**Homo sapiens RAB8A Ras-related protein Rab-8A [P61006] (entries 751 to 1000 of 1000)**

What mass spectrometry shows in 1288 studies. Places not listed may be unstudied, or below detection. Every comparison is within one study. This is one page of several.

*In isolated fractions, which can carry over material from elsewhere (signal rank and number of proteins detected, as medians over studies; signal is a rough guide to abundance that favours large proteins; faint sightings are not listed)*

- Man-13 embryonic stem cells, culture medium  rank 120 of 2300 (1 study)
- NCCIT cells, membranes  rank 180 of 3400 (1 study)
- SHEP21N cells, membranes  rank 180 of 3200 (1 study)
- HEK293T cells, REEP5-positive ER membrane vesicles  rank 190 of 3700 (1 study)
- IMR-90 cells, soluble fraction  rank 290 of 7100 (1 study)
- ARPE-19 cells, early endosomes  rank 170 of 2600 (1 study)
- K562 cells, mitochondria insoluble fraction  rank 190 of 2700 (1 study)
- PANC-1 cells, extracellular vesicles  rank 190 of 2500 (1 study)
- natural killer cells, extracellular vesicles  rank 100 of 700 (1 study)
- HEK293T cells, lysosomes  rank 200 of 2700 (1 study)
- MCF7 cells, extracellular vesicles  rank 200 of 2600 (1 study)
- J82 cells, extracellular matrix  rank 84 of 430 (1 study)
- P493-6 cells, membranes  rank 210 of 2700 (1 study)
- regulatory T cells, extracellular vesicles  rank 120 of 840 (1 study)
- RPE1 cells, DNA-protein cross-links  rank 200 of 2200 (1 study)
- frontal cortex, extracellular matrix  rank 130 of 900 (1 study)
- BJ fibroblasts, protein aggregates  rank 170 of 1500 (1 study)
- T24 cells, extracellular matrix  rank 130 of 880 (1 study)
- umbilical vein endothelial cells, mitochondria  rank 270 of 2900 (1 study)
- T cells, extracellular vesicles  rank 120 of 560 (1 study)
- lung adenocarcinoma cell lines, membranes  rank 240 of 2200 (1 study)
- ARPE-19 cells, extracellular vesicles  rank 210 of 1700 (1 study)
- CD4+ T cells, extracellular vesicles  rank 160 of 1000 (1 study)
- MRC-5 cells, membranes  rank 220 of 1800 (2 studies, 130 to 320)
- A549 cells, late endosomes (Homo sapiens with Influenza A virus)  rank 470 of 7200 (1 study)
- SupT1 cells, virions (Homo sapiens with Human immunodeficiency virus 1)  rank 110 of 370 (1 study)
- Jurkat cells, extracellular vesicles  rank 320 of 3100 (2 studies, 300 to 340)
- LAPC-4 cells, extracellular vesicles  rank 440 of 5600 (1 study)
- MOLM-14 cells, extracellular vesicles  rank 310 of 2800 (1 study)
- red blood cells, membranes  rank 200 of 1100 (1 study)
- 16HBE14o- cells, microvesicles  rank 370 of 3800 (1 study)
- KE-37 cells, centrosomes  rank 330 of 3000 (1 study)
- MM.1S cells, cell surface  rank 330 of 2900 (1 study)
- blood plasma, depleted of abundant proteins  rank 380 of 3500 (2 studies, 300 to 460)
- PC-3 cells, extracellular vesicles  rank 200 of 1000 (1 study)
- platelets, secretome  rank 280 of 1900 (1 study)
- CD8+ T cells, extracellular vesicles  rank 160 of 580 (1 study)
- Ewing sarcoma xenograft tumors, plasma membrane (Homo sapiens with Mus musculus)  rank 280 of 1800 (1 study)
- HEK293T cells, microsomes  rank 530 of 6400 (1 study)
- A549 cells, early endosomes (Homo sapiens with Influenza A virus)  rank 590 of 7400 (1 study)
- subventricular zone, extracellular matrix  rank 180 of 700 (1 study)
- glioma cells, extracellular vesicles  rank 220 of 980 (1 study)
- H69AR cells, membranes  rank 200 of 830 (1 study)
- MDA-MB-231 cells, extracellular vesicles  rank 330 of 2000 (3 studies, 140 to 480)
- 16HBE14o- cells, microvesicles (Homo sapiens with Mycobacteroides abscessus)  rank 500 of 4500 (1 study)
- retina, extracellular vesicles  rank 260 of 1300 (1 study)
- myoblasts, membranes  rank 410 of 3000 (1 study)
- U2OS cells, mitochondrial membranes  rank 450 of 3600 (1 study)
- middle frontal gyrus, membranes  rank 310 of 1700 (1 study)
- blood plasma, extracellular vesicles  rank 290 of 1500 (5 studies, 240 to 380)
- UM-UC-3 cells, extracellular matrix  rank 200 of 650 (1 study)
- dermal fibroblasts, extracellular matrix  rank 300 of 1400 (1 study)
- MCF7 cells, membrane and organelle fraction  rank 340 of 1800 (1 study)
- platelets, extracellular vesicles  rank 230 of 810 (1 study)
- endometrial tumor, extracellular vesicles  rank 240 of 900 (1 study)
- vascular smooth muscle cells, extracellular vesicles  rank 510 of 3900 (1 study)
- umbilical vein endothelial cells, mitochondria (Homo sapiens with Acinetobacter baumannii)  rank 420 of 2600 (1 study)
- trophectoderm stem cells, extracellular vesicles  rank 400 of 2300 (1 study)
- brain, extracellular vesicles  rank 420 of 2400 (2 studies, 150 to 700)
- urine, extracellular vesicles  rank 370 of 1700 (5 studies, 77 to 690)
- NBL-S cells, plasma membrane  rank 630 of 4800 (1 study)
- IMR-5 cells, plasma membrane  rank 620 of 4500 (1 study)
- glioblastoma cells, mitochondria-associated membranes  rank 800 of 7500 (1 study)
- HCT116 cells, membranes  rank 450 of 2400 (1 study)
- spinal cord, synaptoneurosomes  rank 690 of 5500 (1 study)
- ascites, extracellular vesicles  rank 460 of 2400 (2 studies, 280 to 640)
- amniotic fluid, extracellular vesicles  rank 550 of 3400 (3 studies, 440 to 630)
- K562 cells, mitochondria soluble fraction  rank 440 of 2200 (1 study)
- cardiac progenitor cells, extracellular vesicles  rank 340 of 1300 (1 study)
- HT-29 cells, extracellular vesicles  rank 460 of 2300 (1 study)
- HIPEC cells, extracellular vesicles  rank 460 of 2200 (1 study)
- HIPEC cells, extracellular vesicles (Homo sapiens with Human betaherpesvirus 5)  rank 470 of 2300 (1 study)
- HEK293T cells, extracellular vesicles  rank 480 of 2300 (4 studies, 450 to 510)
- induced pluripotent stem cells, mitochondria-enriched membranes  rank 580 of 3300 (1 study)
- SK-N-BE(2)-C cells, plasma membrane  rank 710 of 4900 (1 study)
- HEK293F cells, microsomes  rank 600 of 3500 (1 study)
- HCT116 cells, extracellular vesicles  rank 360 of 1200 (2 studies, 170 to 550)
- Expi293F cells, extracellular vesicles  rank 550 of 2900 (1 study)
- IMR-90 cells, insoluble fraction  rank 880 of 7300 (1 study)
- iPSC-derived astrocytes, extracellular vesicles (Homo sapiens with JC polyomavirus)  rank 630 of 3600 (1 study)
- SK-N-AS cells, plasma membrane  rank 690 of 4400 (1 study)
- myeloma plasma cells, cell surface  rank 500 of 2000 (1 study)
- neuroblastoma xenograft, plasma membrane  rank 720 of 4300 (1 study)
- SH-SY5Y cells, plasma membrane  rank 770 of 4600 (1 study)
- iPSC-derived astrocytes, extracellular vesicles  rank 690 of 3600 (1 study)
- liver, RIPA-soluble fraction  rank 540 of 2200 (1 study)
- white matter, extracellular vesicles  rank 680 of 3500 (1 study)
- HEK293T cells, mitochondria  rank 600 of 2800 (2 studies, 590 to 620)
- HEK293 cells, mitochondria  rank 840 of 5200 (4 studies, 610 to 1100)
- MDA-MB-231 cells, membranes  rank 770 of 4300 (1 study)
- N/TERT keratinocytes, cell surface  rank 640 of 2800 (1 study)
- brain white matter, myelin  rank 820 of 4600 (1 study)
- apoptotic bodies, extracellular vesicles  rank 570 of 2200 (1 study)
- KOPN-8 cells, cell surface  rank 560 of 2100 (1 study)
- K562 cells, lysosomes  rank 750 of 3700 (1 study)
- BEL-1 cells, cell surface  rank 600 of 2300 (1 study)
- HAP1 cells, mitochondria  rank 660 of 2700 (1 study)
- liver, low-speed pellet  rank 760 of 3600 (1 study)
- rhabdomyosarcoma cells, membranes  rank 850 of 4500 (1 study)
- fibroblasts, mitochondria-enriched membranes  rank 710 of 3100 (1 study)
- L363 cells, cell surface  rank 700 of 3000 (1 study)
- LoVo cells, extracellular vesicles  rank 590 of 2000 (1 study)
- breast adipose tissue, extracellular vesicles  rank 640 of 2300 (1 study)
- HEK293F cells, sucrose cushion pellet  rank 610 of 2000 (1 study)
- NGP cells, plasma membrane  rank 1000 of 5500 (1 study)
- virions (Zaire ebolavirus with Homo sapiens)  rank 790 of 3300 (1 study)
- MDA-MB-231 cells, nucleus  rank 940 of 4600 (1 study)
- HCT116 cells, nucleus  rank 960 of 4700 (1 study)
- Huh7 cells, cytoplasm  rank 1100 of 5700 (1 study)
- PNT2 cells, membranes  rank 800 of 3000 (1 study)
- BLaER1 cells, chromatin  rank 1000 of 4800 (1 study)
- virions (Human betaherpesvirus 5 with Homo sapiens)  rank 800 of 2800 (1 study)
- Kelly cells, plasma membrane  rank 900 of 3400 (1 study)
- HEK293F cells, cytoplasm  rank 1200 of 5700 (1 study)
- BEAS-2B cells, cytoplasm  rank 1000 of 3800 (1 study)
- NLF cells, plasma membrane  rank 1100 of 4300 (1 study)
- PC-3 cells, membranes  rank 1200 of 4600 (1 study)
- liver, microsomes  rank 1100 of 3800 (1 study)
- HBEC34-KT cells, culture medium  rank 1200 of 5000 (1 study)
- U2OS cells, mitochondria-enriched membranes  rank 1100 of 3900 (1 study)
- K562 cells, lysosomal insoluble fraction  rank 1100 of 3600 (1 study)
- cerebral cortex, synaptoneurosomes  rank 1300 of 5400 (1 study)
- HEK293 cells, soluble fraction  rank 1200 of 4200 (1 study)
- iPSC-derived cardiac fibroblast matrix, decellularized extracellular matrix  rank 1400 of 5700 (1 study)

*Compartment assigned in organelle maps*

- plasma membrane  U2OS cells, SGBS adipocytes, iNeurons, CFBE41o- cells
- endoplasmic reticulum (UniProt gives cell membrane and Golgi)  THP-1 cells, A549 cells

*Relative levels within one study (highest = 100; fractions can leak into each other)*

- KOPN-8 cells cell surface 100, BEL-1 cells cell surface 97, BV-173 cells cell surface 50, EBV B lymphoblastoid cells cell surface 42, down to RS4;11 cells cell surface 11
- EOL-1 cells 100, HL-60 cells 73, UT-7 cells 73, SD-1 cells 70, down to OCI-AML3 cells 3
- KYSE-270 cells 100, COR-L24 cells 56, TT cells 56, SU.86.86 cells 43
- fractions of trophectoderm stem cells: extracellular vesicles 100, nanovesicles 24, whole 13
- Huh7 cells 100, SNU-387 cells 94, PH5CH hepatocytes 91, PLC/PRF/5 cells 91, down to SNU-182 cells 48
- Panc 10.05 cells 100, SW1990 cells 93, AsPC-1 cells 81, PANC-1 cells 62, down to MIA PaCa-2 cells 28
- PH5CM-LTb1 cells 100, PH5CH-LTm cells 96, Huh7 cells 77, SNU-387 cells 71, down to SNU-182 cells 37
- MOLM-16 cells 100, NOMO-1 cells 48, K562 cells 30
- fractions of HEK293T cells: REEP5-positive ER membrane vesicles 100, microsomes 32, whole 12
- fractions of HEK293T cells: SEC61b-positive ER membrane vesicles 100, microsomes 42, whole 17

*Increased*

- PeS-9 (4 µM, 48 h) vs DMSO vehicle [human 22Rv1 prostate cancer cells]: 2× (n=3)
- 3D culture vs 2D adherent culture, control shGFP cells [human A673 Ewing sarcoma cells]: 1.4× (n=3)
- c9+FTLD-TDP vs healthy control [brain tissue from human donors]: 1.9× (n=10)
- subarachnoid hemorrhage vs control [cerebrospinal fluid from human patients]: 1.8× (n=4)
- cerebral amyloid angiopathy vs non-demented controls (Braak 0-3) [frontal cortex tissue homogenates from human donors]: 2× (n=5)
- MG132 vs DMSO in complete medium [human HEK293T cells]: 1.7× (n=4)
- MG132 vs DMSO in cysteine-free medium [human HEK293T cells]: 3.3× (n=4)
- MLN4924 vs DMSO in cysteine-free medium [human HEK293T cells]: 2.1× (n=4)
- day 12 of hepatogenic differentiation vs day 0 undifferentiated [human induced pluripotent stem cells undergoing hepatogenic differentiation]: 1.7× (n=4)
- day 12 of HC3X differentiation vs day 0 undifferentiated [human induced pluripotent stem cells undergoing hepatogenic differentiation]: 2× (n=4)
- day 20 of HC3X differentiation vs day 0 undifferentiated [human induced pluripotent stem cells undergoing hepatogenic differentiation]: 1.9× (n=4)
- day 7 vs day 0 of differentiation [human imBMEP-A immortalized bone marrow erythroid progenitor cells]: 1.7× (n=8)
- induced hepatocytes vs iPSCs, both control [induced hepatocytes differentiated from human iPSCs in culture vs human induced pluripotent stem cells]: 1.5× (n=5)
- Ngn2-induced neurons (18 days) vs hiPSCs [human hiPSC-derived Ngn2-induced neurons vs human hiPSCs]: 3.6× (n=2)
- day 5 vs day 0 of doxycycline-induced NGN3 differentiation [human NGN3-inducible iPSC-derived neurons (NGN3m line) differentiated in culture]: 2.2× (n=3)
- day 17 of differentiation vs day 0 iPSCs [human Ff-I01 iPSCs differentiated into hepatocyte-like cells in 2D culture]: 1.8× (n=2)
- pitavastatin plus GGPP vs pitavastatin alone, in BRAF-inhibitor resistant cells [human K029A melanoma cells]: 1.5× (n=3)
- chromophobe renal cell carcinoma tumour vs adjacent healthy kidney tissue [adjacent non-tumour kidney tissue from patients with chromophobe renal cell carcinoma]: 1.6× (n=10)
- severe alcohol-related hepatitis vs healthy liver [RIPA-insoluble protein fraction of human liver tissue]: 1.9× (n=11)
- interferon gamma (M1 polarisation) vs M-CSF-only control [surface proteins of human monocyte-derived macrophages differentiated in culture from CD14+ blood monocytes]: 1.5× (n=2)
- PRLX-93936 (500 nM, 10 h) vs DMSO [human PANC-1 pancreatic cancer cells]: 1.5× (n=3)
- palbociclib alone (enlarged) vs palbociclib plus Torin1 for 6 days [human RPE1 cells arrested in G1 with palbociclib]: 1.3× (n=3)
- 2 days after wounding vs 1 day after wounding [full-thickness skin biopsies from leg wounds of healthy older adults]: 1.3× (n=14)
- 7 days after wounding vs 1 day after wounding [full-thickness skin biopsies from leg wounds of healthy older adults]: 1.3× (n=14)
- periprosthetic joint infection vs non-infectious arthroplasty failure [sonicate fluid from arthroplasty components removed at revision surgery from people]: 1.9× (n=24)
- TNF plus cycloheximide (4 h) vs before treatment [culture supernatant of human THP-1 cells]: 5.6× (n=4)
- TNF plus cycloheximide (24 h) vs before treatment [culture supernatant of human THP-1 cells]: 2.8× (n=4)
- PMA-differentiated M0 macrophages vs undifferentiated THP-1 monocytes [PMA-differentiated human THP-1 macrophages vs human THP-1 cells]: 1.6× (n=3)

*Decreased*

- COVID-19 patients vs healthy controls [high-abundance-protein-depleted serum from adult humans]: 1.3× (n=7)
- Plasmax vs EMEM culture medium [human CRL-1620 brain cancer cells]: quantified only in EMEM (n=3)
- 120 days of differentiation vs undifferentiated stem cells [human neocortex-derived neuroepithelial stem cell cultures]: 1.6× (n=2)
- serum-free substitute vs fetal bovine serum at seeding, 3 weeks culture [3D spheroids of primary human hepatocytes]: 1.7× (n=4)
- CCPG1 loss added to FAM134A/B/C and TEX264 quadruple knockout (quintuple vs quadruple knockout) [day-12 induced neurons derived from human H9 embryonic stem cells]: 1.4× (n=3)
- 9 days of differentiation vs undifferentiated iPSCs [human iPSC-derived NGN2-induced glial-free excitatory neurons (igNeurons) differentiated from iPSCs]: 1.5× (n=3)
- day 40 neurons vs undifferentiated iPSCs [human iPSC-derived NGN2-induced glial-free excitatory neurons (igNeurons) differentiated from iPSCs]: 1.7× (n=3)
- iPSC 201B7 vs parental dermal fibroblasts [human induced pluripotent stem cells 201B7 vs human dermal fibroblasts HDF1388 in culture]: 1.8× (n=3)
- day 60 vs day 5 of maturation, cTnC D65A mutant [human iPSC-derived cardiomyocytes]: 3.3× (n=3)
- pitavastatin (24 h) vs DMSO, in BRAF-inhibitor resistant cells [human K029A melanoma cells]: 1.6× (n=3)
- differentiation day 3 (72 h) vs proliferating myoblasts (day -1) [immortalized human KM155C25 skeletal muscle satellite cells]: 1.4× (n=3)
- differentiation day 4 (96 h) vs proliferating myoblasts (day -1) [immortalized human KM155C25 skeletal muscle satellite cells]: 1.4× (n=3)
- MALAT1 knockdown vs negative control [human LM3 hepatocellular carcinoma cells]: 3.9× (n=3)
- co-culture with neural progenitor cells vs spheroids alone [human MCF-7 breast cancer cells FACS-sorted from 3D spheroids]: 1.7× (n=4)
- palbociclib (7 days) vs DMSO [serum-free culture medium of human MDA-MB-231 breast cancer cells]: 1.3× (n=3)
- doxycycline-induced EWSR1-FLI1 knockdown vs untreated [human MHH-ES-1 Ewing sarcoma cells with doxycycline-inducible EWSR1-FLI1 shRNA]: 2.8× (n=3)
- CAF-induced MDSC vs immature dendritic cells [monocyte-derived myeloid cells from healthy human blood donors]: 1.9× (n=3)
- radioresistant OE33R vs parental radiosensitive OE33P [human OE33 oesophageal adenocarcinoma cells]: 1.6× (n=4)
- pancreatoblastoma vs normal [formalin-fixed paraffin-embedded pancreas tissue from people]: 2.6× (n=9)
- doxycycline-induced EWSR1-FLI1 knockdown vs untreated [human RD-ES Ewing sarcoma cells with doxycycline-inducible EWSR1-FLI1 shRNA]: 1.9× (n=3)
- TA shRNA knockdown vs wild type (10 days) [human WaGa Merkel cell carcinoma cells]: 1.8× (n=3)

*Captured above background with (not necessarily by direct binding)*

- nanoparticle set A enrichment vs no nanoparticles [human cerebrospinal fluid peptides in the flow-through of mixed-mode anion exchange glycopeptide enrichment]: quantified only in Nanoparticle A (n=2)
- nanoparticle set B enrichment vs no nanoparticles [human cerebrospinal fluid peptides in the flow-through of mixed-mode anion exchange glycopeptide enrichment]: quantified only in Nanoparticle B (n=2)
- COX4-Flag pull-down vs COA7 knockout control [anti-FLAG pull-downs from human cultured cells]: quantified only in COX4-Flag bait (n=3)
- NDUFA9 pull-down vs mitochondrial-targeted control, empty vector, DMSO [streptavidin pull-downs of mitochondrial fractions from human cultured cells expressing TurboID (BF) fusions]: 2.6× (n=3)
- ATP5A pull-down vs mitochondrial-targeted control, empty vector, DMSO [streptavidin pull-downs of mitochondrial fractions from human cultured cells expressing TurboID (BF) fusions]: 2.7× (n=3)
- V5-MOSPD2 pull-down vs untagged control pull-down [anti-V5 nanobody pull-downs from Toxoplasma gondii ME49-infected human foreskin fibroblasts]: quantified only in V5-MOSPD2 bait (n=2)
- PARP10 pull-down vs control pull-down [His-PARP10 pull-downs from human HCT116 cell lysate]: 2.8× (n=4)
- FLAG-SFXN4 pull-down vs control pull-down [anti-FLAG pull-downs from human HEK293 cells]: 2.2× (n=3)
- TurboID-TMEM192 vs cytosolic TurboID-NES, both after starvation and replenishment [streptavidin pull-downs of biotinylated proteins from human Flp-In T-REx 293 cells expressing TurboID fusions]: 3.5× (n=3)
- late endosome/lysosome APEX2 (LAMTOR1) vs cytosolic APEX2 (NES) [streptavidin pull-downs of APEX2-biotinylated proteins from human HEK293T cells]: 2× (n=3)
- TOMM22-FLAG pull-down vs empty vector pull-down, both after tBu-PhoX crosslinking [anti-FLAG pull-downs from mitochondria of human HEK293T cells]: 6.9× (n=5)
- TurboID-TMEM120A vs TurboID-NES [streptavidin pull-downs from ER membrane fractions of human HEK293T cells treated with oleic acid]: 6.2× (n=3)
- galectin-9 IP vs isotype IgG IP [anti-galectin-9 immunoprecipitates from human monocyte-derived dendritic cells vs anti-IgG isotype control immunoprecipitates from human monocyte-derived dendritic cells]: quantified only in Gal9 IP (n=3)
- probe PP-2 vs parent compound without probe [biotin-neutravidin enrichments of photo-crosslinked, clicked proteins from human SJSA-1 osteosarcoma cells]: quantified only in probe (n=4)

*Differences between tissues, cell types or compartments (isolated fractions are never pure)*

- late vs early endosomes, infected without amphotericin B [Homo sapiens A549 cells]: 1.5× higher (n=3)
- density fraction 4 (endo-lysosomal-enriched EVs) vs fraction 1 (plasma membrane-enriched EVs) [extracellular vesicles isolated by density gradient from postmortem brain tissue of individuals with Alzheimer's disease]: 1.7× lower (n=8)
- density fraction 7 (mitochondria-enriched EVs) vs fraction 4 (endo-lysosomal-enriched EVs) [extracellular vesicles isolated by density gradient from postmortem brain tissue of individuals with Alzheimer's disease]: 3.3× lower (n=8)
- density fraction 8 vs fraction 1 [extracellular vesicles isolated by density gradient from postmortem brain tissue of individuals with Alzheimer's disease]: 5.1× lower (n=5)
- immune-enriched vs tumor-enriched cellular neighborhood [archival FFPE triple-negative breast cancer tissue, laser-microdissected cellular neighborhoods]: 2.3× higher (n=4)
- P1 subpopulation vs unfractionated bulk sEVs [Homo sapiens cardiac progenitor cells extracellular vesicles]: 2.2× higher (n=4)
- P1 vs P2 subpopulation [small extracellular vesicles from human cardiac progenitor cell cultures, SEC-separated]: 2.2× higher (n=4)
- membrane/organelle fraction vs cytosol, resting cells [Homo sapiens CD4+ T cells]: 3.4× higher (n=3)
- isolated cerebral vessels vs bulk cortical tissue [cortical brain tissue of healthy adult humans]: 2.2× higher (n=4)
- nucleus vs cytoplasm in mock-infected cells [Homo sapiens cultured cells]: 7.8× lower (n=4)
- exomeres vs extracellular vesicle pellet, 2D culture [conditioned medium of human DiFi colorectal cancer cells]: 9.8× lower (n=3)
- supermeres vs extracellular vesicle pellet, 2D culture [conditioned medium of human DiFi colorectal cancer cells]: quantified only in EV pellet 2D (n=3)
- supermeres vs extracellular vesicle pellet, 3D culture [conditioned medium of human DiFi colorectal cancer cells]: quantified only in EV pellet 3D (n=3)
- non-vesicular fraction vs small EVs [conditioned medium of human DiFi colorectal cancer cells grown in a 3D hollow-fiber bioreactor]: quantified only in Small EVs (n=4)
- embryonic stem cells vs foreskin fibroblasts [Homo sapiens]: 2.4× lower (n=3)
- nuclear vs cytoplasmic fraction, mock-infected [Homo sapiens foreskin fibroblasts]: 3.7× lower (n=3)
- HCT116 vs HCT15 cells, both with BSA vehicle [Homo sapiens]: 1.6× lower (n=6)
- nuclear fraction vs cytoplasmic fraction [Homo sapiens HEK293F cells]: 1.9× lower (n=4)
- microsomes vs cell lysate [human HEK293T cells expressing cleavable epitope-tagged REEP5]: 2.5× higher (n=3)
- microsomes vs cell lysate [human HEK293T cells expressing cleavable epitope-tagged SEC61b]: 2.4× higher (n=3)
- HLE cells vs PH5CH hepatocytes [Homo sapiens]: 1.7× lower (n=3)
- HUVECs vs iPSCs [Homo sapiens]: 1.6× higher (n=3)
- 30,000 g pellet vs 10,000 g pellet [extracellular vesicles from conditioned medium of human Jurkat cells]: 1.8× higher (n=3)
- 100,000 g pellet vs 10,000 g pellet [extracellular vesicles from conditioned medium of human Jurkat cells]: 2.6× higher (n=3)
- MDA-MB-231 exosomes vs MCF7 exosomes [Homo sapiens extracellular vesicles]: 2.3× lower (n=4)
- MDA-MB-453 exosomes vs MCF7 exosomes [Homo sapiens extracellular vesicles]: 2.9× lower (n=4)
- hSYN1::dTomato+ neurons vs SOX2::EGFP+ progenitors at day 40 [Homo sapiens]: 1.5× lower (n=3)
- hSYN1::dTomato+ neurons vs SOX2::EGFP+ progenitors at day 60 [Homo sapiens]: 1.5× lower (n=3)
- hSYN1::dTomato+ neurons vs SOX2::EGFP+ progenitors at day 90 [Homo sapiens]: 1.4× lower (n=3)
- PC3 vs 22RV1 cells, both vehicle controls in full medium [Homo sapiens]: 2.5× higher (n=2)
- RS4;11 B-ALL cells vs EBV B lymphoblastoid cells [Homo sapiens cell surface]: 4× lower (n=3)
- SCC-25 cells vs HSC-6 cells [Homo sapiens]: 1.8× lower (n=3)
- small extracellular vesicles vs cell lysate [human SW480 colorectal cancer cells]: 4.6× higher (n=3)
- large extracellular vesicles vs cell lysate [human SW480 colorectal cancer cells]: 4.1× higher (n=3)
- small extracellular vesicles vs cell lysate [human SW620 colorectal cancer cells]: 3.2× higher (n=3)
- large extracellular vesicles vs cell lysate [human SW620 colorectal cancer cells]: 2.3× higher (n=3)
- extracellular vesicles vs whole cell lysate [Homo sapiens trophectoderm stem cells]: 8× higher (n=6)

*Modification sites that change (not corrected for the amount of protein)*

- K128 acetylation (P61006): HDAC3 knockout with catalytically inactive HDAC3 vs wild type [human HAP1 cells]: 1.5× lower (n=3)
- K176 acetylation (P61006): HDAC3 knockout with catalytically inactive HDAC3 vs wild type [human HAP1 cells]: 1.3× lower (n=3)
- K3 acetylation (P61006): KANSL2 knockout vs wild type [human JJN3 multiple myeloma cells]: 1.5× lower (n=4)
- S111 phosphorylation (P61006): MitoQ vs untreated [human BE(2)-C MYCN-amplified neuroblastoma cells]: quantified only in MitoQ (n=3)
- S181 phosphorylation (P61006): 30 min anti-IgM stimulation vs unstimulated, both with DMSO solvent [human BL-2 Burkitt lymphoma cells]: 1.5× lower (n=2)
- S181 phosphorylation (P61006): CRP-XL (10 µg/ml, 5 min) vs resting [washed blood platelets from healthy adult volunteers]: 1.4× lower (n=5)
- S181 phosphorylation (P61006): LB-100 (4 µM, 12 h) vs untreated [human SW-480 colorectal adenocarcinoma cells]: 2.6× higher (n=4)
- S185 phosphorylation (P61006): vincristine vs untreated [human BE(2)-C MYCN-amplified neuroblastoma cells]: 3.6× higher (n=3)
- S185 phosphorylation (P61006): cisplatin for 24 h vs untreated, V5 control cells [human OVCAR5 ovarian cancer cells]: 1.8× higher (n=4)
- S185 phosphorylation (P61006): cisplatin for 24 h vs untreated, V5-CT45 cells [human OVCAR5 ovarian cancer cells]: 3× higher (n=4)
- T164 phosphorylation (P61006): DYRK1A(WT)-SFB overexpression vs parental [human RPE-1 retinal pigment epithelial cells]: 1.3× higher (n=4)
- T164 phosphorylation (P61006): kinase-dead DYRK1A(K188R)-SFB vs wild-type DYRK1A-SFB overexpression [human RPE-1 retinal pigment epithelial cells]: 1.5× lower (n=4)
- T192 phosphorylation (P61006): 10% serum (10 min) vs untreated [human HaCaT cells]: 1.8× lower (n=4)
- T72 phosphorylation (P61006): 30 min anti-IgM stimulation vs unstimulated, both with DMSO solvent [human BL-2 Burkitt lymphoma cells]: 2.2× higher (n=2)